Homo sapiens ALG9 – Alpha-1,2-mannosyltransferase ALG9 [Q9H6U8] (entries 1 to 190 of 380)

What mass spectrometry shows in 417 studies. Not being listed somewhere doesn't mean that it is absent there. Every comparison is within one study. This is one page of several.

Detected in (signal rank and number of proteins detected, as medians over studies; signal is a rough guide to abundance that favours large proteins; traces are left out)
- soleus muscle — #1200 of 5800 (1 study)
- iPSC-derived cardioids — #1100 of 4600 (1 study)
- bile duct — #1100 of 4600 (1 study)
- AMO-1 cells — #1400 of 5300 (1 study)
- NCI-H660 cells — #2300 of 9500 (1 study)
- exocrine pancreas — #1800 of 5800 (2 studies)
- bone marrow mesenchymal stem cells — #1500 of 4000 (1 study)
- HMy2.C1R cells — #2100 of 7700 (1 study)
- Hs 578T cells — #1900 of 5800 (1 study)
- articular chondrocytes — #2200 of 7200 (1 study)
- blood neutrophils — #1800 of 4700 (2 studies, 1700 to 2000)
- LP-1 cells — #2600 of 8100 (1 study)
- GSC456 glioblastoma stem cells — #2400 of 7000 (1 study)
- astrocytes — #2100 of 5600 (1 study)
- prostate cancer organoids — #2400 of 7100 (1 study)
- Flp-In T-REx 293 cells — #2800 of 8300 (1 study)
- patient-derived tumoroids — #2500 of 6600 (1 study)
- cultured cancer cells — #2900 of 8300 (1 study)
- T-REx-293 cells — #3000 of 8900 (1 study)
- hepatic stellate cells — #2600 of 6400 (1 study)
- astrocytes (Homo sapiens with Severe acute respiratory syndrome coronavirus 2) — #2400 of 5600 (1 study)
- sperm — #2300 of 5000 (4 studies, 1300 to 2700)
- iPSC-derived neurons — #2800 of 7500 (4 studies, 2100 to 3500)
- LX-2 cells — #2800 of 7300 (2 studies, 2700 to 2900)
- testis — #2500 of 5700 (1 study)
- OPM-2 cells — #3000 of 8100 (1 study)
- astrocytes (Homo sapiens with Human immunodeficiency virus 1 with Severe acute respiratory syndrome coronavirus 2) — #2500 of 5600 (1 study)
- proximal tubular epithelial cells — #2700 of 6400 (1 study)
- neural stem cells — #3100 of 8400 (2 studies, 2800 to 3300)
- pancreas — #2500 of 5400 (4 studies, 1300 to 3700)
- MAST109 cells — #3100 of 8700 (1 study)
- retinal pigment epithelium — #2800 of 7100 (1 study)
- nasal mucosa — #2100 of 4000 (1 study)
- valve interstitial cells — #3000 of 7600 (1 study)
- KCNR cells — #3200 of 8700 (1 study)
- Mast97 cells — #3200 of 8700 (1 study)
- iPSC-derived neural cells — #3100 of 8300 (1 study)
- colorectal adenoma — #2700 of 6300 (2 studies, 2200 to 3200)
- fibroblasts — #3000 of 7300 (3 studies, 2500 to 3600)
- OV231 cells — #2900 of 7200 (1 study)
- differentiated neural progenitor cells — #2700 of 5900 (1 study)
- medulloblastoma tumor — #3200 of 8300 (1 study)
- 3D bone model — #2000 of 3300 (1 study)
- hepatocytes — #2500 of 5100 (3 studies, 2200 to 2600)
- cardiac microtissues — #1900 of 2800 (1 study)
- A673 cells — #2800 of 5900 (2 studies, 2500 to 3000)
- Caco-2 cells — #2700 of 5800 (2 studies, 2000 to 3500)
- SK-N-BE(2) cells — #2900 of 6600 (2 studies, 2800 to 3100)
- NCI-H929 cells — #3400 of 8500 (1 study)
- 1BR3-hTERT cells — #3200 of 7400 (1 study)
- LGG275 astrocytoma cells — #2700 of 5300 (1 study)
- MV4-11 cells — #3200 of 7400 (3 studies, 3100 to 5500)
- cerebral organoids — #3200 of 7200 (4 studies, 1800 to 3900)
- MKL-1 cells (Homo sapiens with Merkel cell polyomavirus) — #2400 of 3900 (1 study)
- medulloblastoma — #3300 of 7700 (2 studies, 3100 to 3500)
- limbal epithelial stem cells — #2400 of 4100 (1 study)
- low-grade serous ovarian cancer cells — #2200 of 3400 (1 study)
- AML cells — #2900 of 6000 (1 study)
- cortical organoids — #2700 of 4800 (3 studies, 1900 to 2900)
- HMC3 cells — #3400 of 8100 (2 studies, 2500 to 4400)
- DLD-1 cells — #3700 of 9300 (2 studies, 3500 to 3900)
- LS174T cells — #3000 of 6000 (1 study)
- iPSC-derived midbrain dopaminergic neurons — #3200 of 6800 (2 studies, 2900 to 3400)
- neurons — #2900 of 5800 (1 study)
- pericytes — #3100 of 6500 (1 study)
- pancreatic islets — #3200 of 6900 (1 study)
- temporal artery — #2500 of 4200 (1 study)
- germinal vesicle oocytes — #3000 of 6000 (1 study)
- liver sinusoidal endothelial cells — #3200 of 6800 (1 study)
- iPSC-derived podocytes — #2300 of 3400 (1 study)
- skin fibroblasts — #2800 of 5100 (4 studies, 2500 to 4000)
- iPSC-derived cardiomyocytes — #3100 of 6200 (3 studies, 3000 to 3900)
- ARPE-19 cells — #3600 of 8300 (1 study)
- jejunal enterocytes — #3100 of 6200 (1 study)
- induced neurons — #3500 of 7600 (3 studies, 3400 to 4400)
- double-positive cells — #3100 of 5800 (1 study)
- granulosa cells — #2900 of 5200 (2 studies, 2700 to 3100)
- BLM cells — #3600 of 7700 (1 study)
- intestinal organoid monolayers (Homo sapiens with microbial community) — #3200 of 6300 (1 study)
- primary hepatocytes — #3000 of 5400 (2 studies, 2800 to 3200)
- exocrine pancreas parenchyma — #3100 of 5900 (1 study)
- organotypic epidermis — #3400 of 6700 (1 study)
- cholangiocytes — #3500 of 7500 (1 study)
- placenta barrier model — #3400 of 7000 (1 study)
- WaGa cells (Homo sapiens with Merkel cell polyomavirus) — #2600 of 4000 (1 study)
- Caco-2 cells (Homo sapiens with Severe acute respiratory syndrome coronavirus 2) — #3600 of 7400 (1 study)
- occipital artery — #2700 of 4200 (1 study)
- HLE-B3 cells — #2800 of 4600 (1 study)
- DAOY cells — #3500 of 7000 (1 study)
- keratinocytes — #2700 of 4300 (1 study)
- iPSC-derived astrocytes — #3500 of 6900 (3 studies, 3400 to 4400)
- iPSC-derived cortical neurons — #3100 of 5500 (2 studies, 2500 to 3700)
- BT-20 cells — #3800 of 8100 (1 study)
- PeTa cells — #2600 of 3700 (1 study)
- MCF10A cells — #3600 of 7300 (4 studies, 3000 to 4700)
- liver spheroids — #3200 of 5900 (1 study)
- MEG-01 cells — #3600 of 7300 (2 studies, 2700 to 4500)
- BE(2)-C cells — #3600 of 7400 (1 study)
- MOLM-13 cells — #3400 of 6600 (2 studies, 2000 to 4900)
- fibroblasts (Homo sapiens with Murine respirovirus) — #3600 of 7300 (1 study)
- adrenal gland — #3500 of 6900 (2 studies, 3400 to 3600)
- iPSC-derived midbrain progenitor cells — #3500 of 6700 (1 study)
- bone marrow plasma cells — #3000 of 4900 (2 studies, 2300 to 3700)
- NCI-H1975 cells — #3800 of 7900 (1 study)
- pluripotent stem cell-derived neurons — #2700 of 4100 (1 study)
- brain organoids (Homo sapiens with Oropouche virus) — #3100 of 5200 (1 study)
- pericytes (Homo sapiens with Human immunodeficiency virus 1 with Severe acute respiratory syndrome coronavirus 2) — #3500 of 6500 (1 study)
- PSN1 cells — #4100 of 8900 (1 study)
- transplanted colon organoids — #3500 of 6700 (1 study)
- pericytes (Homo sapiens with Severe acute respiratory syndrome coronavirus 2) — #3500 of 6500 (1 study)
- NB1 cells — #4000 of 8300 (2 studies, 3600 to 4300)
- PC-3 cells — #3800 of 7500 (5 studies, 1300 to 4900)
- Calu-3 cells — #3700 of 7400 (1 study)
- K562 cells — #3700 of 7100 (8 studies, middle half 3400 to 4100)
- HepAD38 cells — #2900 of 4400 (1 study)
- enteroids — #3500 of 6300 (1 study)
- U2OS cells — #3600 of 6700 (9 studies, middle half 2800 to 4300)
- iPSC-derived neuronal cells — #3800 of 7600 (1 study)
- HSMM-C3 cells — #2800 of 4100 (1 study)
- colon organoids — #3800 of 7500 (1 study)
- iPSC-derived macrophages — #4200 of 9100 (1 study)
- glioma stem cells — #4100 of 8500 (2 studies, 4000 to 4100)
- blood outgrowth endothelial cells — #4000 of 8300 (1 study)
- H441 cells — #3900 of 7700 (2 studies, 3500 to 4300)
- MDA-MB-468 cells — #4100 of 8800 (2 studies, 3800 to 4400)
- skeletal muscle — #3200 of 5100 (1 study)
- pancreatic neuroendocrine neoplasm — #3700 of 7000 (1 study)
- EGI-1 cells — #3400 of 5800 (1 study)
- anterior lens capsule — #3300 of 5500 (1 study)
- SK-N-BE(2)-C cells — #3100 of 4700 (1 study)
- Calu-3 cells (Homo sapiens with Severe acute respiratory syndrome coronavirus 2) — #3800 of 7400 (1 study)
- heart — #2900 of 4200 (1 study)
- SK-MEL-2 cells — #3600 of 6600 (1 study)
- HepG2 cells — #3800 of 7200 (13 studies, middle half 3100 to 4100)
- A549 cells (Homo sapiens with Influenza A virus) — #4200 of 8800 (2 studies, 3600 to 4800)
- SK-N-BE(2) cells (Homo sapiens with Human alphaherpesvirus 3) — #3400 of 5600 (1 study)
- kidney organoids — #2900 of 4200 (1 study)
- induced hepatocytes — #3500 of 5900 (1 study)
- MDA-MB-231 cells — #3700 of 6500 (12 studies, middle half 3000 to 4300)
- SCC13 cells — #3000 of 4400 (1 study)
- HEK293 cells — #3900 of 7200 (23 studies, middle half 2900 to 4600)
- SH-SY5Y cells — #4100 of 8000 (10 studies, middle half 3500 to 4700)
- SaOS-2 cells — #3800 of 7000 (1 study)
- kidney — #3100 of 4500 (1 study)
- MM.1S cells — #3200 of 5000 (2 studies, 2800 to 3700)
- dermal fibroblasts — #3500 of 5800 (6 studies, 1900 to 4900)
- HCT116 cells — #4300 of 8700 (5 studies, 3200 to 5600)
- RPMI-8226 cells — #3600 of 6200 (2 studies, 3100 to 4100)
- skin tumor — #3700 of 6500 (1 study)
- Huh7 cells — #4000 of 7500 (8 studies, middle half 3600 to 4800)
- MIA PaCa-2 cells — #3900 of 7000 (1 study)
- Jurkat cells — #4000 of 7500 (7 studies, 2500 to 4500)
- tumor — #3700 of 6200 (1 study)
- D283 Med cells — #4500 of 9600 (1 study)
- MCF-7 cells — #4200 of 8000 (7 studies, 3100 to 5600)
- KG-1a cells — #3600 of 6000 (1 study)
- A549 cells — #4200 of 7900 (9 studies, middle half 3000 to 5000)
- kidney endothelial cells — #4300 of 8500 (1 study)
- bone marrow mesenchymal stromal cells — #3600 of 5800 (1 study)
- Merkel cell carcinoma xenograft tumor (Homo sapiens with Mus musculus) — #4800 of 11000 (1 study)
- neural progenitor cells — #4000 of 7300 (3 studies, 3300 to 5000)
- Huh7 cells (Homo sapiens with Severe acute respiratory syndrome coronavirus 2) — #4100 of 7600 (1 study)
- synovial fibroblasts — #3600 of 6000 (1 study)
- SW480 cells — #4200 of 7900 (5 studies, 3500 to 4700)
- lung endothelial cells — #4300 of 8500 (1 study)
- Ishikawa cells — #3900 of 6800 (1 study)
- liver endothelial cells — #4300 of 8400 (1 study)
- embryonic stem cells — #4300 of 8100 (4 studies, 3900 to 4700)
- liver metastasis — #4000 of 7000 (1 study)
- HBEC3-KT cells — #3200 of 4600 (1 study)
- colon mucosa — #3300 of 4900 (1 study)
- ERα-CALUX cells — #3300 of 4700 (1 study)
- HaCaT cells — #4400 of 8400 (3 studies, 4300 to 4900)
- interventricular septum — #3500 of 5400 (1 study)
- OVCAR-3 cells — #4400 of 8700 (2 studies, 3800 to 5100)
- SU.86.86 cells — #4200 of 7900 (1 study)
- SW620 cells — #3900 of 6800 (3 studies, 3700 to 4200)
- 2-cell embryo — #3700 of 6100 (1 study)
- jejunal enteroids — #3900 of 6700 (1 study)
- HCT-15 cells — #3500 of 5400 (1 study)
- cardiac endothelial cells — #4400 of 8400 (1 study)
- pancreatic stroma — #3500 of 5300 (1 study)
- HAP1 cells — #4300 of 7800 (4 studies, 3600 to 5100)
- renal proximal tubular epithelial cells (Homo sapiens with BK polyomavirus) — #3900 of 6400 (1 study)
- telencephalic organoids — #3700 of 5900 (1 study)
- skin — #3400 of 5000 (2 studies, 3200 to 3700)
- H1299 cells — #4200 of 7500 (2 studies, 3500 to 4900)
- liver — #3500 of 5200 (8 studies, middle half 2800 to 3900)
- foreskin fibroblasts — #4100 of 7200 (1 study)
- CD4+ T cells — #4300 of 7700 (2 studies, 3500 to 5100)